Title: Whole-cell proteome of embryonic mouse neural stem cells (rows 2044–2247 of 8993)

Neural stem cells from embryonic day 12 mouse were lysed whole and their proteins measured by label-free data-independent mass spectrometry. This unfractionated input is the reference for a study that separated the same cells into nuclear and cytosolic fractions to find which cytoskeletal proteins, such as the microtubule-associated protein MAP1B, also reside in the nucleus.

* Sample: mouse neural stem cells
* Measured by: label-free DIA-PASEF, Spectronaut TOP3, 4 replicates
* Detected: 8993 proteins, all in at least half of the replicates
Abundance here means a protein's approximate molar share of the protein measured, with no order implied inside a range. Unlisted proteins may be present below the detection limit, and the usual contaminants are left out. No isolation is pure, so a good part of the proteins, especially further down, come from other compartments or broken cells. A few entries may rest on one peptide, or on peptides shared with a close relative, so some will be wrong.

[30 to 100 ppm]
{"gene": "Acad8", "protein_id": "Q9D7B6", "protein_name": "Isobutyryl-CoA dehydrogenase, mitochondrial", "usual_location": "mitochondrion"}
{"gene": "Acbd3", "protein_id": "Q8BMP6", "protein_name": "Golgi resident protein GCP60", "usual_location": "Golgi and mitochondrion"}
{"gene": "Ada", "protein_id": "P03958", "protein_name": "Adenosine deaminase", "usual_location": "cell membrane and cell junction"}
{"gene": "Adam10", "protein_id": "O35598", "protein_name": "Disintegrin and metalloproteinase domain-containing protein 10", "usual_location": "cell membrane and Golgi"}
{"gene": "Adnp", "protein_id": "Q9Z103", "protein_name": "Activity-dependent neuroprotector homeobox protein", "usual_location": "nucleus and chromosome"}
{"gene": "Adprs", "protein_id": "Q8CG72", "protein_name": "ADP-ribosylhydrolase ARH3", "usual_location": "nucleus and cytoplasm"}
{"gene": "Afg2a", "protein_id": "Q3UMC0", "protein_name": "ATPase family gene 2 protein homolog A", "usual_location": "cytoplasm and mitochondrion"}
{"gene": "Alkbh5", "protein_id": "Q3TSG4", "protein_name": "RNA demethylase ALKBH5", "usual_location": "nucleus"}
{"gene": "Ankfy1", "protein_id": "Q810B6", "protein_name": "Rabankyrin-5", "usual_location": "cytoplasm and endosome membrane"}
{"gene": "Ap1s1", "protein_id": "P61967", "protein_name": "AP-1 complex subunit sigma-1A", "usual_location": "Golgi and cytoplasmic vesicle membrane"}
{"gene": "Apmap", "protein_id": "Q9D7N9", "protein_name": "Adipocyte plasma membrane-associated protein", "usual_location": "membrane"}
{"gene": "Arf6", "protein_id": "P62331", "protein_name": "ADP-ribosylation factor 6", "usual_location": "cytoplasm and cytosol"}
{"gene": "Arl6ip1", "protein_id": "Q9JKW0", "protein_name": "ADP-ribosylation factor-like protein 6-interacting protein 1", "usual_location": "endomembrane system and endoplasmic reticulum"}
{"gene": "Atg4b", "protein_id": "Q8BGE6", "protein_name": "Cysteine protease ATG4B", "usual_location": "cytoplasm and cytosol"}
{"gene": "Atp6v1d", "protein_id": "P57746", "protein_name": "V-type proton ATPase subunit D", "usual_location": "membrane and cytoplasmic vesicle"}
{"gene": "Atxn2", "protein_id": "O70305", "protein_name": "Ataxin-2", "usual_location": "cytoplasm"}
{"gene": "Babam2", "protein_id": "Q8K3W0", "protein_name": "BRISC and BRCA1-A complex member 2", "usual_location": "cytoplasm and nucleus"}
{"gene": "Blvrb", "protein_id": "Q923D2", "protein_name": "Flavin reductase (NADPH)", "usual_location": "cytoplasm"}
{"gene": "Bpnt2", "protein_id": "Q80V26", "protein_name": "Golgi-resident adenosine 3',5'-bisphosphate 3'-phosphatase", "usual_location": "Golgi"}
{"gene": "Brpf1", "protein_id": "B2RRD7", "protein_name": "Peregrin", "usual_location": "nucleus and chromosome"}
{"gene": "Capn7", "protein_id": "Q9R1S8", "protein_name": "Calpain-7", "usual_location": "nucleus"}
{"gene": "Cbx2", "protein_id": "P30658", "protein_name": "Chromobox protein homolog 2", "usual_location": "nucleus and chromosome"}
{"gene": "Ccdc12", "protein_id": "Q8R344", "protein_name": "Coiled-coil domain-containing protein 12", "usual_location": ""}
{"gene": "Ccdc9", "protein_id": "Q8VC31", "protein_name": "Coiled-coil domain-containing protein 9", "usual_location": ""}
{"gene": "Ccna2", "protein_id": "P51943", "protein_name": "Cyclin-A2", "usual_location": "nucleus and cytoplasm"}
{"gene": "Cdk6", "protein_id": "Q64261", "protein_name": "Cyclin-dependent kinase 6", "usual_location": "cytoplasm and nucleus"}
{"gene": "Cep55", "protein_id": "Q8BT07", "protein_name": "Centrosomal protein of 55 kDa", "usual_location": "cytoplasm and cytoskeleton"}
{"gene": "Chd8", "protein_id": "Q09XV5", "protein_name": "Chromodomain-helicase-DNA-binding protein 8", "usual_location": "nucleus"}
{"gene": "Chmp5", "protein_id": "Q9D7S9", "protein_name": "Charged multivesicular body protein 5", "usual_location": "cytoplasm and cytosol"}
{"gene": "Chtop", "protein_id": "Q9CY57", "protein_name": "Chromatin target of PRMT1 protein", "usual_location": "nucleus and nucleolus"}
{"gene": "Clip1", "protein_id": "Q922J3", "protein_name": "CAP-Gly domain-containing linker protein 1", "usual_location": "cytoplasm and cytoskeleton"}
{"gene": "Clp1", "protein_id": "Q99LI9", "protein_name": "Polyribonucleotide 5'-hydroxyl-kinase Clp1", "usual_location": "nucleus"}
{"gene": "Coa3", "protein_id": "Q9D2R6", "protein_name": "Cytochrome c oxidase assembly factor 3 homolog, mitochondrial", "usual_location": "mitochondrion"}
{"gene": "Colgalt1", "protein_id": "Q8K297", "protein_name": "Procollagen galactosyltransferase 1", "usual_location": "endoplasmic reticulum"}
{"gene": "Commd10", "protein_id": "Q8JZY2", "protein_name": "COMM domain-containing protein 10", "usual_location": "cytoplasm and nucleus"}
{"gene": "Copg2", "protein_id": "Q9QXK3", "protein_name": "Coatomer subunit gamma-2", "usual_location": "cytoplasm and cytosol"}
{"gene": "Coq6", "protein_id": "Q8R1S0", "protein_name": "Ubiquinone biosynthesis monooxygenase COQ6, mitochondrial", "usual_location": "mitochondrion and Golgi"}
{"gene": "Csnk2a2", "protein_id": "O54833", "protein_name": "Casein kinase II subunit alpha'", "usual_location": "nucleus and cytoplasm"}
{"gene": "Cstf2t", "protein_id": "Q8C7E9", "protein_name": "Cleavage stimulation factor subunit 2 tau variant", "usual_location": "nucleus"}
{"gene": "Ctr9", "protein_id": "Q62018", "protein_name": "RNA polymerase-associated protein CTR9 homolog", "usual_location": "nucleus"}
{"gene": "Cux1", "protein_id": "P53564", "protein_name": "Homeobox protein cut-like 1", "usual_location": "nucleus"}
{"gene": "Cwc22", "protein_id": "Q8C5N3", "protein_name": "Pre-mRNA-splicing factor CWC22 homolog", "usual_location": "nucleus"}
{"gene": "Dcun1d5", "protein_id": "Q9CXV9", "protein_name": "DCN1-like protein 5", "usual_location": "nucleus and cytoplasm"}
{"gene": "Ddx47", "protein_id": "Q9CWX9", "protein_name": "Probable ATP-dependent RNA helicase DDX47", "usual_location": "nucleus and nucleolus"}
{"gene": "Ddx50", "protein_id": "Q99MJ9", "protein_name": "ATP-dependent RNA helicase DDX50", "usual_location": "nucleus and nucleolus"}
{"gene": "Dkc1", "protein_id": "Q9ESX5", "protein_name": "H/ACA ribonucleoprotein complex subunit DKC1", "usual_location": "nucleus and nucleolus"}
{"gene": "Dnajc11", "protein_id": "Q5U458", "protein_name": "DnaJ homolog subfamily C member 11", "usual_location": "mitochondrion"}
{"gene": "Dpyd", "protein_id": "Q8CHR6", "protein_name": "Dihydropyrimidine dehydrogenase [NADP(+)]", "usual_location": "cytoplasm"}
{"gene": "Eef1e1", "protein_id": "Q9D1M4", "protein_name": "Eukaryotic translation elongation factor 1 epsilon-1", "usual_location": "cytoplasm and nucleus"}
{"gene": "Eefsec", "protein_id": "Q9JHW4", "protein_name": "Selenocysteine-specific elongation factor", "usual_location": "cytoplasm and nucleus"}
{"gene": "Eif2b2", "protein_id": "Q99LD9", "protein_name": "Translation initiation factor eIF2B subunit beta", "usual_location": "cytoplasm and cytosol"}
{"gene": "Elmo2", "protein_id": "Q8BHL5", "protein_name": "Engulfment and cell motility protein 2", "usual_location": "cytoplasm and cytosol"}
{"gene": "Elp5", "protein_id": "Q99L85", "protein_name": "Elongator complex protein 5", "usual_location": "nucleus and cytoplasm"}
{"gene": "Emc1", "protein_id": "Q8C7X2", "protein_name": "ER membrane protein complex subunit 1", "usual_location": "endoplasmic reticulum"}
{"gene": "Eml1", "protein_id": "Q05BC3", "protein_name": "Echinoderm microtubule-associated protein-like 1", "usual_location": "cytoplasm and perinuclear region"}
{"gene": "Eml5", "protein_id": "Q8BQM8", "protein_name": "Echinoderm microtubule-associated protein-like 5", "usual_location": "cytoplasm and cytoskeleton"}
{"gene": "Ensa", "protein_id": "P60840", "protein_name": "Alpha-endosulfine", "usual_location": "cytoplasm"}
{"gene": "Ergic1", "protein_id": "Q9DC16", "protein_name": "Endoplasmic reticulum-Golgi intermediate compartment protein 1", "usual_location": "endoplasmic reticulum and Golgi"}
{"gene": "Evl", "protein_id": "P70429", "protein_name": "Ena/VASP-like protein", "usual_location": "cytoplasm and cytoskeleton"}
{"gene": "Fahd1", "protein_id": "Q8R0F8", "protein_name": "Oxaloacetate tautomerase FAHD1, mitochondrial", "usual_location": "mitochondrion and cytoplasm"}
{"gene": "Fam50a", "protein_id": "Q9WV03", "protein_name": "Protein FAM50A", "usual_location": "nucleus"}
{"gene": "Flii", "protein_id": "Q9JJ28", "protein_name": "Protein flightless-1 homolog", "usual_location": "nucleus and cytoplasm"}
{"gene": "Fmr1", "protein_id": "P35922", "protein_name": "Fragile X messenger ribonucleoprotein 1", "usual_location": "cytoplasm and cytoplasmic ribonucleoprotein granule"}
{"gene": "Fn1", "protein_id": "P11276", "protein_name": "Fibronectin", "usual_location": "secreted and extracellular space"}
{"gene": "Galnt1", "protein_id": "O08912", "protein_name": "Polypeptide N-acetylgalactosaminyltransferase 1", "usual_location": "Golgi and secreted"}
{"gene": "Galnt2", "protein_id": "Q6PB93", "protein_name": "Polypeptide N-acetylgalactosaminyltransferase 2", "usual_location": "Golgi and secreted"}
{"gene": "Gemin5", "protein_id": "Q8BX17", "protein_name": "Gem-associated protein 5", "usual_location": "nucleus and nucleoplasm"}
{"gene": "Get4", "protein_id": "Q9D1H7", "protein_name": "Golgi to ER traffic protein 4 homolog", "usual_location": "cytoplasm and cytosol"}
{"gene": "Gfm1", "protein_id": "Q8K0D5", "protein_name": "Elongation factor G, mitochondrial", "usual_location": "mitochondrion"}
{"gene": "Gins4", "protein_id": "Q99LZ3", "protein_name": "DNA replication complex GINS protein SLD5", "usual_location": "nucleus and chromosome"}
{"gene": "Gna13", "protein_id": "P27601", "protein_name": "Guanine nucleotide-binding protein subunit alpha-13", "usual_location": "membrane and melanosome"}
{"gene": "Golga3", "protein_id": "P55937", "protein_name": "Golgin subfamily A member 3", "usual_location": "cytoplasm and Golgi"}
{"gene": "Gpsm1", "protein_id": "Q6IR34", "protein_name": "G-protein-signaling modulator 1", "usual_location": "cytoplasm and cytosol"}
{"gene": "Grhpr", "protein_id": "Q91Z53", "protein_name": "Glyoxylate reductase/hydroxypyruvate reductase", "usual_location": ""}
{"gene": "Grpel1", "protein_id": "Q99LP6", "protein_name": "GrpE protein homolog 1, mitochondrial", "usual_location": "mitochondrion"}
{"gene": "Grwd1", "protein_id": "Q810D6", "protein_name": "Glutamate-rich WD repeat-containing protein 1", "usual_location": "nucleus and nucleolus"}
{"gene": "Gse1", "protein_id": "Q3U3C9", "protein_name": "Genetic suppressor element 1", "usual_location": ""}
{"gene": "Gtse1", "protein_id": "Q8R080", "protein_name": "G2 and S phase-expressed protein 1", "usual_location": "cytoplasm and cytoskeleton"}
{"gene": "Hif1an", "protein_id": "Q8BLR9", "protein_name": "Hypoxia-inducible factor 1-alpha inhibitor", "usual_location": "nucleus and cytoplasm"}
{"gene": "Hook3", "protein_id": "Q8BUK6", "protein_name": "Protein Hook homolog 3", "usual_location": "cytoplasm and cytoskeleton"}
{"gene": "Hsdl1", "protein_id": "Q8BTX9", "protein_name": "Inactive hydroxysteroid dehydrogenase-like protein 1", "usual_location": "mitochondrion"}
{"gene": "Hspa13", "protein_id": "Q8BM72", "protein_name": "Heat shock 70 kDa protein 13", "usual_location": "microsome and endoplasmic reticulum"}
{"gene": "Impdh1", "protein_id": "P50096", "protein_name": "Inosine-5'-monophosphate dehydrogenase 1", "usual_location": "cytoplasm and nucleus"}
{"gene": "Ints9", "protein_id": "Q8K114", "protein_name": "Integrator complex subunit 9", "usual_location": "nucleus and cytoplasm"}
{"gene": "Kdm3a", "protein_id": "Q6PCM1", "protein_name": "Lysine-specific demethylase 3A", "usual_location": "cytoplasm and nucleus"}
{"gene": "Klhdc4", "protein_id": "Q921I2", "protein_name": "Kelch domain-containing protein 4", "usual_location": ""}
{"gene": "Klhl9", "protein_id": "Q6ZPT1", "protein_name": "Kelch-like protein 9", "usual_location": ""}
{"gene": "Kntc1", "protein_id": "Q8C3Y4", "protein_name": "Kinetochore-associated protein 1", "usual_location": "cytoplasm and nucleus"}
{"gene": "Lamtor4", "protein_id": "Q8CF66", "protein_name": "Ragulator complex protein LAMTOR4", "usual_location": "lysosome"}
{"gene": "Larp4b", "protein_id": "Q6A0A2", "protein_name": "La-related protein 4B", "usual_location": "cytoplasm and cytosol"}
{"gene": "Lgals1", "protein_id": "P16045", "protein_name": "Galectin-1", "usual_location": "secreted and extracellular space"}
{"gene": "Lman1", "protein_id": "Q9D0F3", "protein_name": "Protein ERGIC-53", "usual_location": "endoplasmic reticulum and Golgi"}
{"gene": "Lpcat1", "protein_id": "Q3TFD2", "protein_name": "Lysophosphatidylcholine acyltransferase 1", "usual_location": "endoplasmic reticulum and Golgi"}
{"gene": "Lrp1", "protein_id": "Q91ZX7", "protein_name": "Prolow-density lipoprotein receptor-related protein 1", "usual_location": "cell membrane and membrane"}
{"gene": "Lrpap1", "protein_id": "P55302", "protein_name": "Alpha-2-macroglobulin receptor-associated protein", "usual_location": "rough endoplasmic reticulum lumen and endoplasmic reticulum"}
{"gene": "Lsm3", "protein_id": "P62311", "protein_name": "U6 snRNA-associated Sm-like protein LSm3", "usual_location": "nucleus"}
{"gene": "Maco1", "protein_id": "Q7TQE6", "protein_name": "Macoilin", "usual_location": "rough endoplasmic reticulum membrane and nucleus"}
{"gene": "Mad1l1", "protein_id": "Q9WTX8", "protein_name": "Mitotic spindle assembly checkpoint protein MAD1", "usual_location": "nucleus and chromosome"}
{"gene": "Maoa", "protein_id": "Q64133", "protein_name": "Amine oxidase [flavin-containing] A", "usual_location": "mitochondrion"}
{"gene": "Map7d1", "protein_id": "A2AJI0", "protein_name": "MAP7 domain-containing protein 1", "usual_location": "cytoplasm and cytoskeleton"}
{"gene": "Mbd3", "protein_id": "Q9Z2D8", "protein_name": "Methyl-CpG-binding domain protein 3", "usual_location": "nucleus and chromosome"}
{"gene": "Med1", "protein_id": "Q925J9", "protein_name": "Mediator of RNA polymerase II transcription subunit 1", "usual_location": "nucleus"}
{"gene": "Med20", "protein_id": "Q9R0X0", "protein_name": "Mediator of RNA polymerase II transcription subunit 20", "usual_location": "nucleus"}
{"gene": "Melk", "protein_id": "Q61846", "protein_name": "Maternal embryonic leucine zipper kinase", "usual_location": "cell membrane"}
{"gene": "Mettl26", "protein_id": "Q9DCS2", "protein_name": "Methyltransferase-like 26", "usual_location": ""}
{"gene": "Mix23", "protein_id": "Q8R3Q6", "protein_name": "Protein MIX23", "usual_location": ""}
{"gene": "Mlh1", "protein_id": "Q9JK91", "protein_name": "DNA mismatch repair protein Mlh1", "usual_location": "nucleus and chromosome"}
{"gene": "Mrpl17", "protein_id": "Q9D8P4", "protein_name": "Large ribosomal subunit protein bL17m", "usual_location": "mitochondrion"}
{"gene": "Mrpl24", "protein_id": "Q9CQ06", "protein_name": "Large ribosomal subunit protein uL24m", "usual_location": "mitochondrion"}
{"gene": "Msh3", "protein_id": "P13705", "protein_name": "DNA mismatch repair protein Msh3", "usual_location": ""}
{"gene": "Mtor", "protein_id": "Q9JLN9", "protein_name": "Serine/threonine-protein kinase mTOR", "usual_location": "lysosome and endoplasmic reticulum"}
{"gene": "Nabp2", "protein_id": "Q8R2Y9", "protein_name": "SOSS complex subunit B1", "usual_location": "nucleus"}
{"gene": "Naxd", "protein_id": "Q9CZ42", "protein_name": "ATP-dependent (S)-NAD(P)H-hydrate dehydratase", "usual_location": "mitochondrion"}
{"gene": "Ndufab1", "protein_id": "Q9CR21", "protein_name": "Acyl carrier protein, mitochondrial", "usual_location": "mitochondrion"}
{"gene": "Ndufb9", "protein_id": "Q9CQJ8", "protein_name": "NADH dehydrogenase [ubiquinone] 1 beta subcomplex subunit 9", "usual_location": "mitochondrion"}
{"gene": "Nelfe", "protein_id": "P19426", "protein_name": "Negative elongation factor E", "usual_location": "nucleus and chromosome"}
{"gene": "Nfyc", "protein_id": "P70353", "protein_name": "Nuclear transcription factor Y subunit gamma", "usual_location": "nucleus"}
{"gene": "Nisch", "protein_id": "Q80TM9", "protein_name": "Nischarin", "usual_location": "cell membrane and cytoplasm"}
{"gene": "Nomo1", "protein_id": "Q6GQT9", "protein_name": "BOS complex subunit NOMO1", "usual_location": "endoplasmic reticulum"}
{"gene": "Npepl1", "protein_id": "Q6NSR8", "protein_name": "Probable aminopeptidase NPEPL1", "usual_location": ""}
{"gene": "Nr2e1", "protein_id": "Q64104", "protein_name": "Nuclear receptor subfamily 2 group E member 1", "usual_location": "nucleus"}
{"gene": "Nudt5", "protein_id": "Q9JKX6", "protein_name": "ADP-sugar pyrophosphatase", "usual_location": "nucleus"}
{"gene": "Numa1", "protein_id": "E9Q7G0", "protein_name": "Nuclear mitotic apparatus protein 1", "usual_location": "nucleus and nucleoplasm"}
{"gene": "Nup210", "protein_id": "Q9QY81", "protein_name": "Nuclear pore membrane glycoprotein 210", "usual_location": "nucleus and nuclear pore complex"}
{"gene": "Opa1", "protein_id": "P58281", "protein_name": "Dynamin-like GTPase OPA1, mitochondrial", "usual_location": "mitochondrion"}
{"gene": "Otud4", "protein_id": "B2RRE7", "protein_name": "OTU domain-containing protein 4", "usual_location": "cytoplasm and nucleus"}
{"gene": "Oxa1l", "protein_id": "Q8BGA9", "protein_name": "Mitochondrial inner membrane protein OXA1L", "usual_location": "mitochondrion"}
{"gene": "Pak1ip1", "protein_id": "Q9DCE5", "protein_name": "p21-activated protein kinase-interacting protein 1", "usual_location": "nucleus and nucleolus"}
{"gene": "Parva", "protein_id": "Q9EPC1", "protein_name": "Alpha-parvin", "usual_location": "cell junction and focal adhesion"}
{"gene": "Pcid2", "protein_id": "Q8BFV2", "protein_name": "PCI domain-containing protein 2", "usual_location": "cytoplasm and nucleus"}
{"gene": "Pdcd6", "protein_id": "P12815", "protein_name": "Programmed cell death protein 6", "usual_location": "endoplasmic reticulum and cytoplasmic vesicle"}
{"gene": "Pelo", "protein_id": "Q80X73", "protein_name": "Protein pelota homolog", "usual_location": "cytoplasm"}
{"gene": "Pex10", "protein_id": "B1AUE5", "protein_name": "Peroxisome biogenesis factor 10", "usual_location": "peroxisome"}
{"gene": "Phax", "protein_id": "Q9JJT9", "protein_name": "Phosphorylated adapter RNA export protein", "usual_location": "nucleus and nucleoplasm"}
{"gene": "Phc2", "protein_id": "Q9QWH1", "protein_name": "Polyhomeotic-like protein 2", "usual_location": "nucleus"}
{"gene": "Phf23", "protein_id": "Q8BSN5", "protein_name": "PHD finger protein 23", "usual_location": "nucleus and cytoplasm"}
{"gene": "Plcg1", "protein_id": "Q62077", "protein_name": "1-phosphatidylinositol 4,5-bisphosphate phosphodiesterase gamma-1", "usual_location": "cell projection and lamellipodium"}
{"gene": "Pmm1", "protein_id": "O35621", "protein_name": "Phosphomannomutase 1", "usual_location": "cytoplasm"}
{"gene": "Pogz", "protein_id": "Q8BZH4", "protein_name": "Pogo transposable element with ZNF domain", "usual_location": "nucleus and chromosome"}
{"gene": "Pole3", "protein_id": "Q9JKP7", "protein_name": "DNA polymerase epsilon subunit 3", "usual_location": "nucleus"}
{"gene": "Polr2h", "protein_id": "Q923G2", "protein_name": "DNA-directed RNA polymerases I, II, and III subunit RPABC3", "usual_location": "nucleus and nucleolus"}
{"gene": "Ppp6c", "protein_id": "Q9CQR6", "protein_name": "Serine/threonine-protein phosphatase 6 catalytic subunit", "usual_location": "mitochondrion and cytoplasm"}
{"gene": "Preb", "protein_id": "Q9WUQ2", "protein_name": "Guanine nucleotide-exchange factor SEC12", "usual_location": "endoplasmic reticulum and nucleus"}
{"gene": "Prom1", "protein_id": "O54990", "protein_name": "Prominin-1", "usual_location": "apical cell membrane and cell projection"}
{"gene": "Prps2", "protein_id": "Q9CS42", "protein_name": "Ribose-phosphate pyrophosphokinase 2", "usual_location": ""}
{"gene": "Prune1", "protein_id": "Q8BIW1", "protein_name": "Exopolyphosphatase PRUNE1", "usual_location": "cytoplasm and nucleus"}
{"gene": "Psme4", "protein_id": "Q5SSW2", "protein_name": "Proteasome activator complex subunit 4", "usual_location": "cytoplasm and cytosol"}
{"gene": "Ptpn2", "protein_id": "Q06180", "protein_name": "Tyrosine-protein phosphatase non-receptor type 2", "usual_location": "endoplasmic reticulum and nucleus"}
{"gene": "Ptrh2", "protein_id": "Q8R2Y8", "protein_name": "Peptidyl-tRNA hydrolase 2, mitochondrial", "usual_location": "mitochondrion"}
{"gene": "Pus1", "protein_id": "Q9WU56", "protein_name": "Pseudouridylate synthase 1 homolog", "usual_location": "nucleus and cytoplasm"}
{"gene": "Rab35", "protein_id": "Q6PHN9", "protein_name": "Ras-related protein Rab-35", "usual_location": "cell membrane and membrane"}
{"gene": "Rab5b", "protein_id": "P61021", "protein_name": "Ras-related protein Rab-5B", "usual_location": "cell membrane and early endosome membrane"}
{"gene": "Rad23a", "protein_id": "P54726", "protein_name": "UV excision repair protein RAD23 homolog A", "usual_location": "nucleus"}
{"gene": "Ralb", "protein_id": "Q9JIW9", "protein_name": "Ras-related protein Ral-B", "usual_location": "cell membrane and midbody"}
{"gene": "Rbbp9", "protein_id": "O88851", "protein_name": "Serine hydrolase RBBP9", "usual_location": ""}
{"gene": "Rbm22", "protein_id": "Q8BHS3", "protein_name": "Pre-mRNA-splicing factor RBM22", "usual_location": "nucleus and cytoplasm"}
{"gene": "Rbm26", "protein_id": "Q6NZN0", "protein_name": "RNA-binding protein 26", "usual_location": ""}
{"gene": "Rbm27", "protein_id": "Q5SFM8", "protein_name": "RNA-binding protein 27", "usual_location": "cytoplasm and nucleus"}
{"gene": "Rida", "protein_id": "P52760", "protein_name": "2-iminobutanoate/2-iminopropanoate deaminase", "usual_location": "cytoplasm and nucleus"}
{"gene": "RO60", "protein_id": "O08848", "protein_name": "RNA-binding protein Ro60", "usual_location": "cytoplasm"}
{"gene": "Rpap3", "protein_id": "Q9D706", "protein_name": "RNA polymerase II-associated protein 3", "usual_location": ""}
{"gene": "Rps6ka3", "protein_id": "P18654", "protein_name": "Ribosomal protein S6 kinase alpha-3", "usual_location": "nucleus and cytoplasm"}
{"gene": "Rrp1b", "protein_id": "Q91YK2", "protein_name": "Ribosomal RNA processing protein 1 homolog B", "usual_location": "nucleus and nucleolus"}
{"gene": "Sall2", "protein_id": "Q9QX96", "protein_name": "Sal-like protein 2", "usual_location": "nucleus"}
{"gene": "Scd4", "protein_id": "Q6T707", "protein_name": "Stearoyl-CoA desaturase 4", "usual_location": "endoplasmic reticulum and microsome membrane"}
{"gene": "Seh1l", "protein_id": "Q8R2U0", "protein_name": "Nucleoporin SEH1", "usual_location": "chromosome and centromere"}
{"gene": "Senp3", "protein_id": "Q9EP97", "protein_name": "Sentrin-specific protease 3", "usual_location": "nucleus and nucleolus"}
{"gene": "Skic8", "protein_id": "Q9ERF3", "protein_name": "Superkiller complex protein 8", "usual_location": "nucleus and cytoplasm"}
{"gene": "Slc25a10", "protein_id": "Q9QZD8", "protein_name": "Mitochondrial dicarboxylate carrier", "usual_location": "mitochondrion"}
{"gene": "Slx9", "protein_id": "P58468", "protein_name": "Ribosome biogenesis protein SLX9 homolog", "usual_location": "nucleus and nucleolus"}
{"gene": "Snap29", "protein_id": "Q9ERB0", "protein_name": "Synaptosomal-associated protein 29", "usual_location": "cytoplasm and Golgi"}
{"gene": "Sort1", "protein_id": "Q6PHU5", "protein_name": "Sortilin", "usual_location": "Golgi and endosome membrane"}
{"gene": "Sqle", "protein_id": "P52019", "protein_name": "Squalene monooxygenase", "usual_location": "microsome membrane and endoplasmic reticulum"}
{"gene": "Ssr1", "protein_id": "Q9CY50", "protein_name": "Translocon-associated protein subunit alpha", "usual_location": "endoplasmic reticulum"}
{"gene": "Ssr3", "protein_id": "Q9DCF9", "protein_name": "Translocon-associated protein subunit gamma", "usual_location": "endoplasmic reticulum"}
{"gene": "Stk38", "protein_id": "Q91VJ4", "protein_name": "Serine/threonine-protein kinase 38", "usual_location": "nucleus and cytoplasm"}
{"gene": "Stn1", "protein_id": "Q8K2X3", "protein_name": "CST complex subunit STN1", "usual_location": "nucleus and chromosome"}
{"gene": "Sugp1", "protein_id": "Q8CH02", "protein_name": "SURP and G-patch domain-containing protein 1", "usual_location": "nucleus"}
{"gene": "Tbcd", "protein_id": "Q8BYA0", "protein_name": "Tubulin-specific chaperone D", "usual_location": "cell junction and tight junction"}
{"gene": "Tbk1", "protein_id": "Q9WUN2", "protein_name": "Serine/threonine-protein kinase TBK1", "usual_location": "cytoplasm"}
{"gene": "Tfam", "protein_id": "P40630", "protein_name": "Transcription factor A, mitochondrial", "usual_location": "mitochondrion and nucleus"}
{"gene": "Tm9sf3", "protein_id": "Q9ET30", "protein_name": "Transmembrane 9 superfamily member 3", "usual_location": "membrane"}
{"gene": "Tmed5", "protein_id": "Q9CXE7", "protein_name": "Transmembrane emp24 domain-containing protein 5", "usual_location": "endoplasmic reticulum and Golgi"}
{"gene": "Tmem258", "protein_id": "P61166", "protein_name": "Dolichyl-diphosphooligosaccharide--protein glycosyltransferase subunit TMEM258", "usual_location": "membrane and endoplasmic reticulum"}
{"gene": "Tmx2", "protein_id": "Q9D710", "protein_name": "Thioredoxin-related transmembrane protein 2", "usual_location": "endoplasmic reticulum and mitochondrion"}
{"gene": "Tmx4", "protein_id": "Q8C0L0", "protein_name": "Thioredoxin-related transmembrane protein 4", "usual_location": "nucleus and endoplasmic reticulum"}
{"gene": "Tomm6", "protein_id": "Q9CQN3", "protein_name": "Mitochondrial import receptor subunit TOM6 homolog", "usual_location": "mitochondrion"}
{"gene": "Trmt2a", "protein_id": "Q8BNV1", "protein_name": "tRNA (uracil-5-)-methyltransferase homolog A", "usual_location": "cytoplasm and cytosol"}
{"gene": "Trp53i11", "protein_id": "Q4QQM4", "protein_name": "Tumor protein p53-inducible protein 11", "usual_location": "membrane"}
{"gene": "Tsnax", "protein_id": "Q9QZE7", "protein_name": "Translin-associated protein X", "usual_location": "cytoplasm and perinuclear region"}
{"gene": "Ttc1", "protein_id": "Q91Z38", "protein_name": "Tetratricopeptide repeat protein 1", "usual_location": ""}
{"gene": "Ttyh3", "protein_id": "Q6P5F7", "protein_name": "Protein tweety homolog 3", "usual_location": "cell membrane"}
{"gene": "Ube2g1", "protein_id": "P62254", "protein_name": "Ubiquitin-conjugating enzyme E2 G1", "usual_location": ""}
{"gene": "Ublcp1", "protein_id": "Q8BGR9", "protein_name": "Ubiquitin-like domain-containing CTD phosphatase 1", "usual_location": "nucleus"}
{"gene": "Ubtfl1", "protein_id": "Q3USZ2", "protein_name": "Upstream-binding factor 1-like protein 1", "usual_location": "cytoplasm and nucleus"}
{"gene": "Usp4", "protein_id": "P35123", "protein_name": "Ubiquitin carboxyl-terminal hydrolase 4", "usual_location": "cytoplasm and nucleus"}
{"gene": "Utp25", "protein_id": "Q8BTT6", "protein_name": "U3 small nucleolar RNA-associated protein 25 homolog", "usual_location": "nucleus and nucleolus"}
{"gene": "Was", "protein_id": "P70315", "protein_name": "Actin nucleation-promoting factor WAS", "usual_location": "cytoplasm and cytoskeleton"}
{"gene": "Wdr26", "protein_id": "Q8C6G8", "protein_name": "WD repeat-containing protein 26", "usual_location": "cytoplasm and nucleus"}
{"gene": "Xpot", "protein_id": "Q9CRT8", "protein_name": "Exportin-T", "usual_location": "nucleus and cytoplasm"}
{"gene": "Yap1", "protein_id": "P46938", "protein_name": "Transcriptional coactivator YAP1", "usual_location": "cytoplasm and nucleus"}
{"gene": "Yy1", "protein_id": "Q00899", "protein_name": "Transcriptional repressor protein YY1", "usual_location": "nucleus and cytoplasm"}
{"gene": "Zfr", "protein_id": "O88532", "protein_name": "Zinc finger RNA-binding protein", "usual_location": "nucleus and cytoplasm"}
{"gene": "Znf462", "protein_id": "B1AWL2", "protein_name": "Zinc finger protein 462", "usual_location": "nucleus"}